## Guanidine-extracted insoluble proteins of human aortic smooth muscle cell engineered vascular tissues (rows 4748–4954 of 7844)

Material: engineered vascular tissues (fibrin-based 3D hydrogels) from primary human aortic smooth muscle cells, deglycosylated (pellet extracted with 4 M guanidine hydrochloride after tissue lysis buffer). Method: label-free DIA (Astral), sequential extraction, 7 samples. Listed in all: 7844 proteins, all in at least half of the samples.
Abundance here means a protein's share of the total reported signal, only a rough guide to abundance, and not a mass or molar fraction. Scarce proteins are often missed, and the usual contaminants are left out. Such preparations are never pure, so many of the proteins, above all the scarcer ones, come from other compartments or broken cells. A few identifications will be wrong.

Serine/threonine-protein kinase 25 (STK25): 6.8 ppm, known location: cytoplasm and Golgi; Cyclin-dependent kinase inhibitor 1 (CDKN1A): 6.8 ppm, known location: cytoplasm and nucleus; Proteasome subunit beta type-5 (PSMB5): 6.8 ppm, known location: cytoplasm and nucleus; F-box-like/WD repeat-containing protein TBL1XR1 (TBL1XR1): 6.8 ppm, known location: nucleus; Protocadherin gamma-B5 (PCDHGB5): 6.8 ppm, known location: cell membrane; ATPase family gene 2 protein homolog B (AFG2B): 6.8 ppm, known location: cytoplasm and cytoskeleton; Mitochondrial import receptor subunit TOM34 (TOMM34): 6.8 ppm, known location: cytoplasm and mitochondrion; Transcriptional repressor NF-X1 (NFX1): 6.8 ppm, known location: nucleus.
Out at first protein homolog (OAF): 6.8 ppm; Son of sevenless homolog 1 (SOS1): 6.8 ppm; Mitochondrial potassium channel ATP-binding subunit (ABCB8): 6.8 ppm, known location: mitochondrion; Ubiquitin-conjugating enzyme E2 H (UBE2H): 6.8 ppm; Polyisoprenoid diphosphate/phosphate phosphohydrolase PLPP6 (PLPP6): 6.8 ppm, known location: endoplasmic reticulum and nucleus; E3 SUMO-protein ligase EGR2 (EGR2): 6.8 ppm, known location: nucleus; Leucine-rich repeat flightless-interacting protein 2 (LRRFIP2): 6.8 ppm; Transformation/transcription domain-associated protein (TRRAP): 6.7 ppm, known location: nucleus.
Uridine-cytidine kinase 2 (UCK2): 6.7 ppm; YEATS domain-containing protein 2 (YEATS2): 6.7 ppm, known location: nucleus; Keratinocyte-associated transmembrane protein 2 (KCT2): 6.7 ppm, known location: membrane; Transmembrane protein 223 (TMEM223): 6.7 ppm, known location: mitochondrion; Protein strawberry notch homolog 1 (SBNO1): 6.7 ppm, known location: nucleus; Amidophosphoribosyltransferase (PPAT): 6.7 ppm; Long-chain fatty acid transport protein 3 (SLC27A3): 6.7 ppm, known location: mitochondrion; TNF receptor-associated factor 6 (TRAF6): 6.7 ppm, known location: cytoplasm and cell cortex.
Actin remodeling regulator NHS (NHS): 6.7 ppm, known location: apical cell membrane and cell projection; Myb/SANT-like DNA-binding domain-containing protein 4 (MSANTD4): 6.7 ppm; Histone deacetylase complex subunit SAP30L (SAP30L): 6.7 ppm, known location: nucleus and nucleolus; NAD(+) hydrolase SARM1 (SARM1): 6.7 ppm, known location: cytoplasm and cell projection; Protein CREG1 (CREG1): 6.7 ppm, known location: secreted; Non-structural maintenance of chromosomes element 4 homolog A (NSMCE4A): 6.7 ppm, known location: nucleus and chromosome; Arfaptin-1 (ARFIP1): 6.7 ppm, known location: Golgi; Ataxin-1 (ATXN1): 6.7 ppm, known location: cytoplasm and nucleus.
Brefeldin A-inhibited guanine nucleotide-exchange protein 2 (ARFGEF2): 6.7 ppm, known location: cytoplasm and membrane; Inositol polyphosphate-5-phosphatase A (INPP5A): 6.7 ppm, known location: cell membrane and cell projection; Gem-associated protein 4 (GEMIN4): 6.7 ppm, known location: cytoplasm and nucleus; Phosphatidylinositol 4,5-bisphosphate 3-kinase catalytic subunit alpha isoform (PIK3CA): 6.7 ppm; RNA-binding region-containing protein 3 (RNPC3): 6.7 ppm, known location: nucleus; ADP-ribosylation factor-like protein 10 (ARL10): 6.7 ppm; Striatin-interacting protein 2 (STRIP2): 6.7 ppm, known location: cytoplasm; U6 snRNA-associated Sm-like protein LSm7 (LSM7): 6.7 ppm, known location: nucleus.
Trafficking protein particle complex subunit 8 (TRAPPC8): 6.7 ppm, known location: Golgi; Adenylyltransferase and sulfurtransferase MOCS3 (MOCS3): 6.7 ppm, known location: cytoplasm and cytosol; Oxysterol-binding protein-related protein 5 (OSBPL5): 6.7 ppm, known location: endoplasmic reticulum; Prostamide/prostaglandin F synthase (PRXL2B): 6.7 ppm, known location: cytoplasm and cytosol; Dynein axonemal assembly factor 5 (DNAAF5): 6.7 ppm, known location: cytoplasm and dynein axonemal particle; Protein unc-119 homolog A (UNC119): 6.7 ppm, known location: cytoplasm and cytoskeleton; Protein kinase C iota type (PRKCI): 6.7 ppm, known location: cytoplasm and membrane; Beta-secretase 2 (BACE2): 6.7 ppm, found in 6 of 7, known location: cell membrane and Golgi.
Adenylosuccinate synthetase isozyme 1 (ADSS1): 6.7 ppm, found in 5 of 7, known location: cytoplasm; Tetratricopeptide repeat protein 21B (TTC21B): 6.6 ppm, known location: cytoplasm and cytoskeleton; Transcription initiation factor TFIID subunit 9B (TAF9B): 6.6 ppm, known location: nucleus; Peroxisome biogenesis factor 10 (PEX10): 6.6 ppm, known location: peroxisome; Delta-sarcoglycan (SGCD): 6.6 ppm, known location: cell membrane and sarcolemma; Lysosomal cobalamin transport escort protein LMBD1 (LMBRD1): 6.6 ppm, known location: endoplasmic reticulum and lysosome; Arpin (ARPIN): 6.6 ppm, known location: cell projection and lamellipodium; Dickkopf-related protein 3 (DKK3): 6.6 ppm, found in 6 of 7, known location: secreted.
Holocytochrome c-type synthase (HCCS): 6.6 ppm, known location: mitochondrion and membrane; Uroporphyrinogen-III synthase (Mgu): 6.6 ppm, known location: cytoplasm and cytosol; Testis-expressed protein 2 (TEX2): 6.6 ppm, known location: endoplasmic reticulum and nucleus; Nuclear receptor 2C2-associated protein (NR2C2AP): 6.6 ppm, found in 6 of 7, known location: nucleus; RNA-binding protein 3 (RBM3): 6.6 ppm, known location: nucleus and cytoplasm; Nuclear envelope pore membrane protein POM 121 (POM121): 6.6 ppm, known location: nucleus and nuclear pore complex; Malonyl-CoA decarboxylase, mitochondrial (MLYCD): 6.6 ppm, known location: cytoplasm and mitochondrion; F-box only protein 7 (FBXO7): 6.6 ppm, known location: cytoplasm and nucleus.
SHC-transforming protein 3 (SHC3): 6.6 ppm; MHC class II regulatory factor RFX1 (RFX1): 6.6 ppm, known location: nucleus; Proteinase-activated receptor 1 (F2R): 6.6 ppm, known location: cell membrane; Ubiquitin carboxyl-terminal hydrolase CYLD (CYLD): 6.6 ppm, known location: cytoplasm and perinuclear region; Integrin beta-like protein 1 (ITGBL1): 6.6 ppm, known location: secreted; Cytochrome P450 2S1 (CYP2S1): 6.6 ppm, found in 6 of 7, known location: endoplasmic reticulum and microsome membrane; Carbonic anhydrase 5B, mitochondrial (CA5B): 6.6 ppm, known location: mitochondrion; Lon protease homolog 2, peroxisomal (LONP2): 6.6 ppm, known location: peroxisome.
G-protein coupled receptor 176 (GPR176): 6.6 ppm, known location: cell membrane; Guanine nucleotide exchange factor VAV2 (VAV2): 6.6 ppm; OTU domain-containing protein 7B (OTUD7B): 6.6 ppm, known location: cytoplasm and nucleus; Tectonin beta-propeller repeat-containing protein 2 (TECPR2): 6.6 ppm; DNA-directed RNA polymerase III subunit RPC3 (POLR3C): 6.6 ppm, known location: nucleus; Zinc finger protein 787 (ZNF787): 6.6 ppm, known location: nucleus; Mitochondrial import inner membrane translocase subunit Tim17-B (TIMM17B): 6.6 ppm, known location: mitochondrion; Beta-sarcoglycan (SGCB): 6.6 ppm, known location: cell membrane and sarcolemma.
Sorting nexin-15 (SNX15): 6.6 ppm, known location: cytoplasm and membrane; Zinc-regulated GTPase metalloprotein activator 1B (ZNG1B/ZNG1A): 6.6 ppm, known location: nucleus; Diphthine methyl ester synthase (DPH5): 6.5 ppm; Interleukin-1 receptor-associated kinase 1 (IRAK1): 6.5 ppm, found in 6 of 7, known location: cytoplasm and nucleus; Arf-GAP with GTPase, ANK repeat and PH domain-containing protein 3 (AGAP3): 6.5 ppm, known location: cytoplasm; Metalloreductase STEAP3 (STEAP3): 6.5 ppm, known location: endosome membrane; High mobility group protein 20A (HMG20A): 6.5 ppm, known location: nucleus; Protein 4.1 (EPB41): 6.5 ppm, found in 6 of 7, known location: cytoplasm and cytoskeleton.
Serine/threonine-protein phosphatase 6 regulatory subunit 3 (PPP6R3): 6.5 ppm, known location: cytoplasm and nucleus; Protein FMC1 homolog (FMC1): 6.5 ppm, known location: mitochondrion; Opioid growth factor receptor (OGFR): 6.5 ppm, known location: cytoplasm and nucleus; E3 ubiquitin-protein ligase RNF170 (RNF170): 6.5 ppm, known location: endoplasmic reticulum; Protein IMPACT (IMPACT): 6.5 ppm, known location: cytoplasm; E3 ubiquitin-protein ligase RNF220 (RNF220): 6.5 ppm, known location: cytoplasm; Inhibitor of growth protein 3 (ING3): 6.5 ppm, known location: nucleus; Rap guanine nucleotide exchange factor 2 (RAPGEF2): 6.5 ppm, known location: cytoplasm and perinuclear region.
Rab5 GDP/GTP exchange factor (RABGEF1): 6.5 ppm, known location: cytoplasm and early endosome; NADH dehydrogenase [ubiquinone] 1 alpha subcomplex assembly factor 4 (NDUFAF4): 6.5 ppm, known location: mitochondrion and membrane; Equilibrative nucleobase transporter 1 (SLC43A3): 6.5 ppm, known location: basolateral cell membrane; Dehydrogenase/reductase SDR family member 11 (DHRS11): 6.5 ppm, known location: secreted; Protein CutA (CUTA): 6.5 ppm; 5-hydroxymethyl-dUMP N-hydrolase (DNPH1): 6.5 ppm, known location: cytoplasm and nucleus; 40S small subunit processome assembly factor 1 (FSAF1): 6.5 ppm, known location: chromosome and nucleus; Protein yippee-like 5 (YPEL5): 6.5 ppm, known location: nucleus and cytoplasm.
Lysine-specific demethylase 2A (KDM2A): 6.5 ppm, known location: nucleus and nucleoplasm; Two pore channel protein 1 (TPCN1): 6.5 ppm, known location: lysosome and endosome membrane; Spastin (SPAST): 6.5 ppm, known location: membrane and endoplasmic reticulum; Ubiquitin-associated protein 1 (UBAP1): 6.5 ppm, known location: cytoplasm and cytosol; Histone deacetylase complex subunit SAP30 (SAP30): 6.5 ppm, known location: nucleus; Non-structural maintenance of chromosomes element 3 homolog (NSMCE3): 6.5 ppm, known location: cytoplasm and nucleus; Metaxin-1 (MTX1): 6.5 ppm, known location: membrane and mitochondrion; Conserved oligomeric Golgi complex subunit 3 (COG3): 6.5 ppm, known location: Golgi.
Ganglioside-induced differentiation-associated protein 1 (GDAP1): 6.5 ppm, found in 6 of 7, known location: mitochondrion and cytoplasm; Protein FAM135A (FAM135A): 6.5 ppm; Selenocysteine lyase (SCLY): 6.5 ppm, known location: cytoplasm and cytosol; N-alpha-acetyltransferase 16, NatA auxiliary subunit (NAA16): 6.4 ppm; Polycomb protein EED (EED): 6.4 ppm, known location: nucleus and chromosome; E3 ubiquitin-protein ligase SH3RF1 (SH3RF1): 6.4 ppm, known location: cytoplasm and perinuclear region; Alpha-taxilin (TXLNA): 6.4 ppm; Isochorismatase domain-containing protein 1 (ISOC1): 6.4 ppm.
Lipase maturation factor 1 (LMF1): 6.4 ppm, known location: endoplasmic reticulum; Four-jointed box protein 1 (FJX1): 6.4 ppm, known location: secreted; Alpha-ketoglutarate-dependent dioxygenase alkB homolog 7, mitochondrial (ALKBH7): 6.4 ppm, known location: mitochondrion; Kelch-like protein 9 (KLHL9): 6.4 ppm; Beta-1,4-glucuronyltransferase 1 (B4GAT1): 6.4 ppm, known location: Golgi; Polyadenylate-binding protein-interacting protein 1 (PAIP1): 6.4 ppm, known location: cytoplasm; Selenide, water dikinase 2 (SEPHS2): 6.4 ppm; General transcription factor IIH subunit 4 (GTF2H4): 6.4 ppm, known location: nucleus.
Ribonuclease P protein subunit p21 (RPP21): 6.4 ppm, known location: nucleus and nucleolus; Zinc finger MYM-type protein 2 (ZMYM2): 6.4 ppm, known location: nucleus; Stromelysin-3 (MMP11): 6.4 ppm, found in 6 of 7, known location: secreted and extracellular space; Interferon regulatory factor 2-binding protein 1 (IRF2BP1): 6.4 ppm, known location: nucleus; Zinc finger protein RFP (TRIM27): 6.4 ppm, known location: nucleus and cytoplasm; Valine--tRNA ligase, mitochondrial (VARS2): 6.4 ppm, known location: mitochondrion; Endoribonuclease LACTB2 (LACTB2): 6.4 ppm, known location: mitochondrion; WD repeat-containing protein 7 (WDR7): 6.4 ppm.
Pseudouridylate synthase TRUB1 (TRUB1): 6.4 ppm, known location: nucleus and cytoplasm; ADP-ribosylation factor-like protein 5A (ARL5A): 6.4 ppm, found in 6 of 7; Telomerase RNA component interacting RNase (TRIR): 6.4 ppm, found in 6 of 7; Zinc finger CCHC-type and RNA-binding motif-containing protein 1 (ZCRB1): 6.4 ppm, known location: nucleus and nucleoplasm; C1GALT1-specific chaperone 1 (C1GALT1C1): 6.4 ppm, known location: membrane; Zinc finger protein 644 (ZNF644): 6.4 ppm, known location: nucleus; RAB6A-GEF complex partner protein 2 (RGP1): 6.3 ppm, known location: cytoplasm and cytosol; CCR4-NOT transcription complex subunit 10 (CNOT10): 6.3 ppm, known location: cytoplasm and nucleus.
Protocadherin gamma-A5 (PCDHGA5): 6.3 ppm, found in 6 of 7, known location: cell membrane; Neutral amino acid transporter 9 (SLC38A9): 6.3 ppm, known location: lysosome and late endosome membrane; Myocyte-specific enhancer factor 2D (MEF2D): 6.3 ppm, known location: nucleus; Cyclin-dependent kinase 2 (CDK2): 6.3 ppm, known location: cytoplasm and cytoskeleton; UDP-galactose translocator (SLC35A2): 6.3 ppm, known location: endoplasmic reticulum and Golgi; Melanoma-associated antigen D1 (MAGED1): 6.3 ppm, known location: cytoplasm and cell membrane; Cyclin-H (CCNH): 6.3 ppm, known location: nucleus; NAD-dependent protein deacylase sirtuin-6 (SIRT6): 6.3 ppm, known location: nucleus and chromosome.
FGGY carbohydrate kinase domain-containing protein (FGGY): 6.3 ppm; Uracil-DNA glycosylase (UNG): 6.3 ppm, known location: mitochondrion and nucleus; WD repeat domain phosphoinositide-interacting protein 3 (WDR45B): 6.3 ppm, known location: preautophagosomal structure and lysosome; 3'-5' exoribonuclease HELZ2 (HELZ2): 6.3 ppm, known location: cytoplasm; Transducin-like enhancer protein 1 (TLE1): 6.3 ppm, known location: nucleus; Sterol 26-hydroxylase, mitochondrial (CYP27A1): 6.3 ppm, found in 6 of 7, known location: mitochondrion; Synaptosomal-associated protein 23 (SNAP23): 6.3 ppm, known location: cell membrane and synapse; Prostaglandin reductase 2 (PTGR2): 6.3 ppm, known location: cytoplasm.
Pleckstrin homology domain-containing family A member 2 (PLEKHA2): 6.3 ppm, known location: cytoplasm and cell membrane; Tumor necrosis factor receptor superfamily member 11B (TNFRSF11B): 6.3 ppm, known location: secreted; Chromatin-remodeling ATPase INO80 (INO80): 6.3 ppm, known location: cytoplasm and nucleus; N-alpha-acetyltransferase 38, NatC auxiliary subunit (NAA38): 6.3 ppm, known location: cytoplasm and nucleus; ADP-ribose glycohydrolase OARD1 (OARD1): 6.3 ppm, known location: nucleus and nucleoplasm; TAF6-like RNA polymerase II p300/CBP-associated factor-associated factor 65 kDa subunit 6L (TAF6L): 6.3 ppm, known location: nucleus; Zinc finger protein 655 (ZNF655): 6.3 ppm, known location: nucleus; AN1-type zinc finger protein 2B (ZFAND2B): 6.3 ppm, known location: endoplasmic reticulum.
Arginine/serine-rich protein PNISR (PNISR): 6.3 ppm, known location: nucleus; Regulator of nonsense transcripts 3B (UPF3B): 6.3 ppm, known location: nucleus and cytoplasm; Protein-lysine N-trimethyltransferase SMYD5 (SMYD5): 6.3 ppm, known location: cytoplasm; E3 ubiquitin-protein ligase TRIM65 (TRIM65): 6.3 ppm, known location: cytoplasm; Alpha-ketoglutarate-dependent dioxygenase alkB homolog 3 (ALKBH3): 6.3 ppm, known location: nucleus and cytoplasm; Monocarboxylate transporter 1 (SLC16A1): 6.2 ppm, known location: cell membrane and basolateral cell membrane; Kinesin-like protein KIF7 (KIF7): 6.2 ppm, known location: cell projection and cilium; Secretory phospholipase A2 receptor (PLA2R1): 6.2 ppm, found in 6 of 7, known location: cell membrane and secreted.
CREB-regulated transcription coactivator 1 (CRTC1): 6.2 ppm, known location: cytoplasm and nucleus; Zinc finger protein 827 (ZNF827): 6.2 ppm, known location: nucleus and chromosome; Dolichyl-diphosphooligosaccharide--protein glycosyltransferase subunit TMEM258 (TMEM258): 6.2 ppm, known location: membrane and endoplasmic reticulum; ZZ-type zinc finger-containing protein 3 (ZZZ3): 6.2 ppm, known location: nucleus; Dual serine/threonine and tyrosine protein kinase (DSTYK): 6.2 ppm, known location: cytoplasm and cell membrane; Snurportin-1 (SNUPN): 6.2 ppm, known location: nucleus and cytoplasm; UMP-CMP kinase 2, mitochondrial (CMPK2): 6.2 ppm, found in 5 of 7, known location: mitochondrion; Metal transporter CNNM4 (CNNM4): 6.2 ppm, known location: cell membrane.
Uracil phosphoribosyltransferase homolog (UPRT): 6.2 ppm, known location: cytoplasm and nucleus; Iron-sulfur cluster co-chaperone protein HscB (HSCB): 6.2 ppm, known location: cytoplasm and mitochondrion; Plexin domain-containing protein 2 (PLXDC2): 6.2 ppm, known location: membrane; Interleukin-1 receptor accessory protein (IL1RAP): 6.2 ppm, known location: cell membrane and secreted; Ubiquinol-cytochrome c reductase complex assembly factor 1 (UQCC1): 6.2 ppm, known location: mitochondrion and cytoplasmic vesicle; Tyrosine-protein phosphatase non-receptor type 14 (PTPN14): 6.2 ppm, known location: cytoplasm and cytoskeleton; INO80 complex subunit E (INO80E): 6.2 ppm, known location: nucleus; ATP-binding cassette sub-family A member 9 (ABCA9): 6.2 ppm, found in 6 of 7, known location: membrane.
Zinc finger protein 770 (ZNF770): 6.2 ppm, known location: nucleus; BTB/POZ domain-containing protein KCTD18 (KCTD18): 6.2 ppm; MAP7 domain-containing protein 3 (MAP7D3): 6.2 ppm, known location: cytoplasm and cytoskeleton; Structural maintenance of chromosomes protein 5 (SMC5): 6.2 ppm, known location: nucleus and chromosome; Rab GTPase-binding effector protein 1 (RABEP1): 6.2 ppm, known location: cytoplasm and early endosome; BAG family molecular chaperone regulator 5 (BAG5): 6.2 ppm; Zinc finger protein 532 (ZNF532): 6.2 ppm, known location: nucleus; Kinetochore-associated protein 1 (KNTC1): 6.2 ppm, known location: cytoplasm and nucleus.
E3 ubiquitin-protein ligase RNF169 (RNF169): 6.2 ppm, known location: chromosome and nucleus; Secreted frizzled-related protein 4 (SFRP4): 6.2 ppm, known location: secreted; Pleckstrin homology domain-containing family F member 2 (PLEKHF2): 6.2 ppm, known location: early endosome membrane and endoplasmic reticulum; BBSome complex member BBS4 (BBS4): 6.2 ppm, known location: cytoplasm and cytoskeleton; Phospholipid scramblase 3 (PLSCR3): 6.2 ppm, known location: mitochondrion and nucleus; Polyribonucleotide 5'-hydroxyl-kinase Clp1 (CLP1): 6.2 ppm, known location: nucleus; JmjC domain-containing protein 8 (JMJD8): 6.2 ppm, known location: endoplasmic reticulum and cytoplasm.